Bacteroides thetaiotaomicron BT_0627 Probable transcriptional regulatory protein BT_0627 [Q8AA38]

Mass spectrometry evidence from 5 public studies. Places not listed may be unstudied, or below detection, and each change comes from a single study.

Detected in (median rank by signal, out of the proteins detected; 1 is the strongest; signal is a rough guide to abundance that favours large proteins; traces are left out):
cultured cells (Bacteroides thetaiotaomicron with Agathobacter rectalis) | #200 of 2000 (1 study)
cultured cells | #270 of 1900 (4 studies, 190 to 570)

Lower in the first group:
glucose-6-phosphate dehydrogenase (BT1221) deletion vs wild type, in outer membrane vesicles from cultures of Bacteroides thetaiotaomicron VPI-5482: quantified only in wild type (n=5)
rokA deletion in ppGpp0 background vs ppGpp0 alone, in whole cells of Bacteroides thetaiotaomicron VPI-5482: 2-fold (n=6)